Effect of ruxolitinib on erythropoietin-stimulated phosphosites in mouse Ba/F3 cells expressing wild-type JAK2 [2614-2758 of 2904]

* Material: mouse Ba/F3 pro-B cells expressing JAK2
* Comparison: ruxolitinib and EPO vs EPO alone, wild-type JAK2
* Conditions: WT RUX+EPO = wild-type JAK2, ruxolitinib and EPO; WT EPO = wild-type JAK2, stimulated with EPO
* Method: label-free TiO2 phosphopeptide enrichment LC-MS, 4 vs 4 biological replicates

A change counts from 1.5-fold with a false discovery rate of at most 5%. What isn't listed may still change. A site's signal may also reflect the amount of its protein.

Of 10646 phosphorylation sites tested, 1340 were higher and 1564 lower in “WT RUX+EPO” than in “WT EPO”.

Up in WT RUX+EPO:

| Gene | Site | Protein id | Protein name | Fold | Replicates agreeing | q |
| --- | --- | --- | --- | --- | --- | --- |
| Srrm2 | S2646 | Q8BTI8 | Serine/arginine repetitive matrix protein 2 | 1.5-fold | 4/4 | 0.002 |
| Trpv2 | S15 | Q9WTR1 | Transient receptor potential cation channel subfamily V member 2 | 1.5-fold | 4/4 | 0.03 |
| Arhgap6 | S669 | O54834 | Rho GTPase-activating protein 6 | 1.5-fold | 4/4 | 0.03 |
| Srrm2 | T1986 | Q8BTI8 | Serine/arginine repetitive matrix protein 2 | 1.5-fold | 4/4 | 0.03 |
| Tfe3 | S553 | Q64092 | Transcription factor E3 | 1.5-fold | 4/4 | 0.004 |
| Fnbp4 | S440 | Q6ZQ03 | Formin-binding protein 4 | 1.5-fold | 4/4 | 0.02 |
| Ddx20 | S673 | Q9JJY4 | Probable ATP-dependent RNA helicase DDX20 | 1.5-fold | 4/4 | 0.02 |
| Gse1 | S10 | Q3U3C9 | Genetic suppressor element 1 | 1.5-fold | 4/4 | 0.05 |
| Q3TEI4 | S960 | Q3TEI4 | Uncharacterized protein C15orf39 homolog | 1.5-fold | 4/4 | 0.03 |
| Abl1 | S803 | P00520 | Tyrosine-protein kinase ABL1 | 1.5-fold | 4/4 | 0.03 |
| Lnpk | S177 | Q7TQ95 | Endoplasmic reticulum junction formation protein lunapark | 1.5-fold | 4/4 | 0.03 |
| Gab2 | S600 | Q9Z1S8 | GRB2-associated-binding protein 2 | 1.5-fold | 4/4 | 0.03 |
| Cdk11b | T740 | P24788 | Cyclin-dependent kinase 11B | 1.5-fold | 4/4 | 0.006 |
| Zc3h4 | S1109 | Q6ZPZ3 | Zinc finger CCCH domain-containing protein 4 | 1.5-fold | 4/4 | 0.008 |
| Pcf11 | S510 | G3X9Z4 | Pre-mRNA cleavage complex 2 protein Pcf11 | 1.5-fold | 4/4 | 0.03 |
| Apbb1ip | S624 | Q8R5A3 | Amyloid beta A4 precursor protein-binding family B member 1-interacting protein | 1.5-fold | 4/4 | 0.006 |
| Kmt2a | S2560 | P55200 | Histone-lysine N-methyltransferase 2A | 1.5-fold | 4/4 | 0.02 |
| Hdac7 | S178 | Q8C2B3 | Histone deacetylase 7 | 1.5-fold | 4/4 | 0.03 |
| Pcbp2 | S185 | Q61990 | Poly(rC)-binding protein 2 | 1.5-fold | 4/4 | 0.02 |
| Fxr2 | S604 | Q9WVR4 | Fragile X mental retardation syndrome-related protein 2 | 1.5-fold | 4/4 | 0.007 |
| Ncor2 | T1406 | Q9WU42 | Nuclear receptor corepressor 2 | 1.5-fold | 4/4 | 0.008 |
| Nav1 | S759 | Q8CH77 | Neuron navigator 1 | 1.5-fold | 4/4 | 0.04 |
| Tcof1 | S1021 | O08784 | Treacle protein | 1.5-fold | 4/4 | 0.03 |
| Clspn | S787 | Q80YR7 | Claspin | 1.5-fold | 4/4 | 0.04 |
| Arid3a | S78 | Q62431 | AT-rich interactive domain-containing protein 3A | 1.5-fold | 4/4 | 0.009 |
| Nsrp1 | S31 and/or S33 | Q5NCR9 | Nuclear speckle splicing regulatory protein 1 | 1.5-fold | 4/4 | 0.01 |
| Abcf1 | S107 | Q6P542 | ATP-binding cassette sub-family F member 1 | 1.5-fold | 4/4 | 0.008 |
| Sf1 | S80 | Q64213 | Splicing factor 1 | 1.5-fold | 4/4 | 0.006 |
| Mettl3 | S50 | Q8C3P7 | N(6)-adenosine-methyltransferase catalytic subunit METTL3 | 1.5-fold | 4/4 | 0.008 |
| Dennd5a | T1079 | Q6PAL8 | DENN domain-containing protein 5A | 1.5-fold | 4/4 | 0.01 |
| Zfpm1 | S662 | O35615 | Zinc finger protein ZFPM1 | 1.5-fold | 4/4 | 0.05 |
| Prpf31 | S450 | Q8CCF0 | U4/U6 small nuclear ribonucleoprotein Prp31 | 1.5-fold | 4/4 | 0.03 |
| Scaf11 | S857 | E9PZM7 | SR-related CTD-associated factor 11 | 1.5-fold | 4/4 | 0.02 |
| Rnf113a1 | S84 and/or S85 | Q8R3P8 | Ring finger protein 113A1 | 1.5-fold | 4/4 | 0.04 |
| Stat5a | S779 | P42230 | Signal transducer and activator of transcription 5A | 1.5-fold | 3/3 | 0.04 |
| Rere | S1107 | Q80TZ9 | Arginine-glutamic acid dipeptide repeats protein | 1.5-fold | 4/4 | 0.006 |
| Lrba | S2057 | Q9ESE1 | Lipopolysaccharide-responsive and beige-like anchor protein | 1.5-fold | 4/4 | 0.03 |
| Srrm2 | S762 | Q8BTI8 | Serine/arginine repetitive matrix protein 2 | 1.5-fold | 4/4 | 0.04 |
| Rbm8a | S56 | Q9CWZ3 | RNA-binding protein 8A | 1.5-fold | 3/3 | 0.03 |
| Steap3 | S17 | Q8CI59 | Metalloreductase STEAP3 | 1.5-fold | 4/4 | 0.006 |
| Tp53bp1 | S318 | P70399 | TP53-binding protein 1 | 1.5-fold | 4/4 | 0.03 |
| Dkc1 | T485 | Q9ESX5 | H/ACA ribonucleoprotein complex subunit DKC1 | 1.5-fold | 4/4 | 0.04 |
| Eif5b | S139 | Q05D44 | Eukaryotic translation initiation factor 5B | 1.5-fold | 4/4 | 0.01 |
| Ybx3 | S2 | Q9JKB3 | Y-box-binding protein 3 | 1.5-fold | 4/4 | 0.02 |
| Cblb | S484 | Q3TTA7 | E3 ubiquitin-protein ligase CBL-B | 1.5-fold | 4/4 | 0.03 |
| Cblb | S480 | Q3TTA7 | E3 ubiquitin-protein ligase CBL-B | 1.5-fold | 4/4 | 0.03 |
| Cblb | S476 | Q3TTA7 | E3 ubiquitin-protein ligase CBL-B | 1.5-fold | 4/4 | 0.03 |
| Fxr2 | S602 | Q9WVR4 | Fragile X mental retardation syndrome-related protein 2 | 1.5-fold | 4/4 | 0.007 |
| Ppp4r3a | S758 | Q6P2K6 | Serine/threonine-protein phosphatase 4 regulatory subunit 3A | 1.5-fold | 4/4 | 0.04 |
| Itsn2 | S838 | Q9Z0R6 | Intersectin-2 | 1.5-fold | 4/4 | 0.04 |
| Sap130 | S274 | Q8BIH0 | Histone deacetylase complex subunit SAP130 | 1.5-fold | 4/4 | 0.05 |
| Prrc2b | S621 | Q7TPM1 | Protein PRRC2B | 1.5-fold | 4/4 | 0.01 |
| Pdlim5 | S332 | Q8CI51 | PDZ and LIM domain protein 5 | 1.5-fold | 4/4 | 0.006 |
| Arid3a | S89 | Q62431 | AT-rich interactive domain-containing protein 3A | 1.5-fold | 4/4 | 0.02 |
| Tcof1 | S1128 | O08784 | Treacle protein | 1.5-fold | 4/4 | 0.03 |
| Fam53c | S234 | Q8BXQ8 | Protein FAM53C | 1.5-fold | 4/4 | 0.02 |

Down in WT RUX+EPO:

| Symbol | Residue | Accession | Protein | Fold | Replicates agreeing | q |
| --- | --- | --- | --- | --- | --- | --- |
| Kat7 | S54 | Q5SVQ0 | Histone acetyltransferase KAT7 | 1.7-fold | 4/4 | 0.03 |
| Pikfyve | S299 | Q9Z1T6 | 1-phosphatidylinositol 3-phosphate 5-kinase | 1.7-fold | 3/3 | 0.03 |
| Ppfibp1 | S500 | Q8C8U0 | Liprin-beta-1 | 1.7-fold | 3/3 | 0.01 |
| Dda1 | S33 | Q9D9Z5 | DET1- and DDB1-associated protein 1 | 1.7-fold | 4/4 | 0.04 |
| Fxr2 | T413 | Q9WVR4 | Fragile X mental retardation syndrome-related protein 2 | 1.7-fold | 4/4 | 0.03 |
| Thoc2 | S1219 | B1AZI6 | THO complex subunit 2 | 1.7-fold | 3/3 | 0.04 |
| Bcas3 | S570 | Q8CCN5 | BCAS3 microtubule associated cell migration factor | 1.7-fold | 4/4 | 0.004 |
| Tradd | S186 | Q3U0V2 | Tumor necrosis factor receptor type 1-associated DEATH domain protein | 1.7-fold | 3/3 | 0.03 |
| Inpp5j | S171 | P59644 | Phosphatidylinositol 4,5-bisphosphate 5-phosphatase A | 1.7-fold | 3/3 | 0.02 |
| Tbcel | S18 | Q8C5W3 | Tubulin-specific chaperone cofactor E-like protein | 1.7-fold | 3/3 | 0.03 |
| Tbc1d1 | T739 | Q60949 | TBC1 domain family member 1 | 1.7-fold | 2/2 | 0.04 |
| Atrip | S224 | Q8BMG1 | ATR-interacting protein | 1.7-fold | 4/4 | 0.01 |
| Nrbp2 | T407 and/or T409 | Q91V36 | Nuclear receptor-binding protein 2 | 1.7-fold | 4/4 | 0.05 |
| Nek6 | S13 | Q9ES70 | Serine/threonine-protein kinase Nek6 | 1.7-fold | 3/3 | 0.02 |
| Cenpt | S276 | Q3TJM4 | Centromere protein T | 1.7-fold | 3/3 | 0.01 |
| Lig3 | S852 | P97386 | DNA ligase 3 | 1.7-fold | 2/2 | 0.03 |
| Dclre1c | S527 | Q8K4J0 | Protein artemis | 1.7-fold | 3/3 | 0.03 |
| Hmox1 | S229 | P14901 | Heme oxygenase 1 | 1.7-fold | 4/4 | 0.02 |
| Stil | S960 | Q60988 | SCL-interrupting locus protein homolog | 1.7-fold | 3/3 | 0.03 |
| Eif5b | S114 | Q05D44 | Eukaryotic translation initiation factor 5B | 1.7-fold | 4/4 | 0.02 |
| Srcap | T563 | E9Q9V7 | Snf2-related CREBBP activator protein | 1.7-fold | 4/4 | 0.01 |
| Max | S11 | P28574 | Protein max | 1.7-fold | 4/4 | 0.05 |
| Nup107 | T55 | Q8BH74 | Nuclear pore complex protein Nup107 | 1.7-fold | 3/3 | 0.01 |
| Dvl2 | S618 | Q60838 | Segment polarity protein dishevelled homolog DVL-2 | 1.7-fold | 4/4 | 0.03 |
| Evi2b | S295 | Q8VD58 | Protein EVI2B | 1.7-fold | 4/4 | 0.01 |
| Tmem115 | T329 | Q9WUH1 | Transmembrane protein 115 | 1.7-fold | 4/4 | 0.01 |
| Mib2 | S251 | Q8R516 | E3 ubiquitin-protein ligase MIB2 | 1.7-fold | 4/4 | 0.01 |
| Myo9b | S1371 | Q9QY06 | Unconventional myosin-IXb | 1.7-fold | 4/4 | 0.007 |
| Slk | S777 | O54988 | STE20-like serine/threonine-protein kinase | 1.7-fold | 4/4 | 0.004 |
| Tcof1 | S1077 | O08784 | Treacle protein | 1.7-fold | 4/4 | 0.02 |
| Nelfe | S51 | P19426 | Negative elongation factor E | 1.7-fold | 4/4 | 0.008 |
| Bclaf1 | S196 | Q8K019 | Bcl-2-associated transcription factor 1 | 1.7-fold | 4/4 | 0.01 |
| Myo9b | S1106 | Q9QY06 | Unconventional myosin-IXb | 1.7-fold | 4/4 | 0.03 |
| Sf3b1 | T261 | Q99NB9 | Splicing factor 3B subunit 1 | 1.7-fold | 3/3 | 0.04 |
| Wac | S266 | Q924H7 | WW domain-containing adapter protein with coiled-coil | 1.7-fold | 3/3 | 0.04 |
| Skp1 | T131 | Q9WTX5 | S-phase kinase-associated protein 1 | 1.7-fold | 4/4 | 0.04 |
| Yeats2 | S124 | Q3TUF7 | YEATS domain-containing protein 2 | 1.7-fold | 2/2 | 0.05 |
| Trir | S21 | Q9D735 | Telomerase RNA component interacting RNase | 1.7-fold | 3/3 | 0.04 |
| Srsf11 | S235 | E9Q6E5 | Serine and arginine-rich splicing factor 11 | 1.7-fold | 4/4 | 0.03 |
| Rock2 | S1374 | P70336 | Rho-associated protein kinase 2 | 1.7-fold | 4/4 | 0.002 |
| Cdc7 | S499 | Q9Z0H0 | Cell division cycle 7-related protein kinase | 1.7-fold | 4/4 | 0.03 |
| Gbf1 | S1782 | Q6DFZ1 | Golgi-specific brefeldin A-resistance guanine nucleotide exchange factor 1 | 1.7-fold | 3/3 | 0.006 |
| Limd1 | S659 | Q9QXD8 | LIM domain-containing protein 1 | 1.7-fold | 4/4 | 0.02 |
| Thrap3 | S248 | Q569Z6 | Thyroid hormone receptor-associated protein 3 | 1.7-fold | 4/4 | 0.04 |
| Brd8 | S284 | Q8R3B7 | Bromodomain-containing protein 8 | 1.7-fold | 3/3 | 0.02 |
| Fam53b | S168 | Q8BGR5 | Protein FAM53B | 1.7-fold | 4/4 | 0.02 |
| Lmtk2 | S1366 | Q3TYD6 | Serine/threonine-protein kinase LMTK2 | 1.7-fold | 3/3 | 0.02 |
| Gapvd1 | S902 | Q6PAR5 | GTPase-activating protein and VPS9 domain-containing protein 1 | 1.7-fold | 4/4 | 0.01 |
| Pimreg | S72 | Q8BFY7 | Protein PIMREG | 1.7-fold | 4/4 | 0.03 |
| Esyt2 | S650 | Q3TZZ7 | Extended synaptotagmin-2 | 1.7-fold | 4/4 | 0.04 |
| Cep131 | S206 | Q62036 | Centrosomal protein of 131 kDa | 1.7-fold | 4/4 | 0.01 |
| Wac | T293 | Q924H7 | WW domain-containing adapter protein with coiled-coil | 1.7-fold | 4/4 | 0.02 |
| Bclaf1 | S529 | Q8K019 | Bcl-2-associated transcription factor 1 | 1.7-fold | 4/4 | 0.003 |
| Bclaf1 | T303 | Q8K019 | Bcl-2-associated transcription factor 1 | 1.7-fold | 4/4 | 0.002 |
| Sytl3 | S271 | Q99N48 | Synaptotagmin-like protein 3 | 1.7-fold | 4/4 | 0.007 |
| Cers2 | T346 | Q924Z4 | Ceramide synthase 2 | 1.7-fold | 2/2 | 0.03 |
| Vamp8 | S18 | O70404 | Vesicle-associated membrane protein 8 | 1.7-fold | 3/3 | 0.02 |
| Znf148 | S665 | Q61624 | Zinc finger protein 148 | 1.7-fold | 4/4 | 0.03 |
| Luc7l3 | S115 | Q5SUF2 | Luc7-like protein 3 | 1.7-fold | 2/2 | 0.04 |
| Ankrd27 | S634 | Q3UMR0 | Ankyrin repeat domain-containing protein 27 | 1.7-fold | 3/3 | 0.02 |
| Ncapd2 | S1323 | Q8K2Z4 | Condensin complex subunit 1 | 1.7-fold | 4/4 | 0.008 |
| Phka2 | S729 | Q8BWJ3 | Phosphorylase b kinase regulatory subunit alpha, liver isoform | 1.7-fold | 4/4 | 0.04 |
| Dclre1a | S611 | Q9JIC3 | DNA cross-link repair 1A protein | 1.7-fold | 4/4 | 0.03 |
| Adat1 | S191 | Q9JHI2 | tRNA-specific adenosine deaminase 1 | 1.7-fold | 3/3 | 0.03 |
| Kdm3b | S774 | Q6ZPY7 | Lysine-specific demethylase 3B | 1.7-fold | 2/2 | 0.04 |
| Camsap1 | S1133 | A2AHC3 | Calmodulin-regulated spectrin-associated protein 1 | 1.7-fold | 4/4 | 0.006 |
| Uimc1 | S665 | Q5U5Q9 | BRCA1-A complex subunit RAP80 | 1.7-fold | 4/4 | 0.02 |
| Ranbp3 | S40 | Q9CT10 | Ran-binding protein 3 | 1.7-fold | 4/4 | 0.005 |
| Epb41l2 | S698 | O70318 | Band 4.1-like protein 2 | 1.7-fold | 4/4 | 0.006 |
| Rpl31 | S98 | P62900 | Large ribosomal subunit protein eL31 | 1.7-fold | 4/4 | 0.007 |
| Dars1 | S249 | Q922B2 | Aspartate--tRNA ligase, cytoplasmic | 1.7-fold | 4/4 | 0.04 |
| Arid1a | S365 | A2BH40 | AT-rich interactive domain-containing protein 1A | 1.7-fold | 4/4 | 0.03 |
| Baz2b | S1437 | A2AUY4 | Bromodomain adjacent to zinc finger domain protein 2B | 1.7-fold | 4/4 | 0.01 |
| Sqstm1 | S308 | Q64337 | Sequestosome-1 | 1.7-fold | 4/4 | 0.02 |
| Slc39a6 | S488 | Q8C145 | Zinc transporter ZIP6 | 1.7-fold | 4/4 | 0.007 |
| Rab44 | S469 | Q8CB87 | Ras-related protein Rab-44 | 1.7-fold | 4/4 | 0.009 |
| Ahctf1 | S1218 | Q8CJF7 | Protein ELYS | 1.7-fold | 4/4 | 0.02 |
| Mff | S131 | Q6PCP5 | Mitochondrial fission factor | 1.7-fold | 4/4 | 0.03 |
| Samsn1 | S65 | P57725 | SAM domain-containing protein SAMSN-1 | 1.7-fold | 2/2 | 0.04 |
| Sh3bp5l | S30 | Q99LH9 | SH3 domain-binding protein 5-like | 1.7-fold | 4/4 | 0.004 |
| Inpp5d | S972 | Q9ES52 | Phosphatidylinositol 3,4,5-trisphosphate 5-phosphatase 1 | 1.7-fold | 4/4 | 0.03 |
| Arhgap45 | S577 | Q3TBD2 | Rho GTPase-activating protein 45 | 1.7-fold | 4/4 | 0.002 |
| Rps6ka4 | S343 | Q9Z2B9 | Ribosomal protein S6 kinase alpha-4 | 1.7-fold | 4/4 | 0.003 |
| Rbm10 | S797 | Q99KG3 | RNA-binding protein 10 | 1.7-fold | 4/4 | 0.04 |
| Ppfibp1 | S560 | Q8C8U0 | Liprin-beta-1 | 1.7-fold | 4/4 | 0.009 |
| Ssh2 | S461 | Q5SW75 | Protein phosphatase Slingshot homolog 2 | 1.7-fold | 4/4 | 0.02 |
| Ubr4 | S1759 | A2AN08 | E3 ubiquitin-protein ligase UBR4 | 1.7-fold | 4/4 | 0.03 |
| Sec61b | S7 | Q9CQS8 | Protein transport protein Sec61 subunit beta | 1.7-fold | 4/4 | 0.02 |
| Mybbp1a | S1244 | Q7TPV4 | Myb-binding protein 1A | 1.7-fold | 4/4 | 0.006 |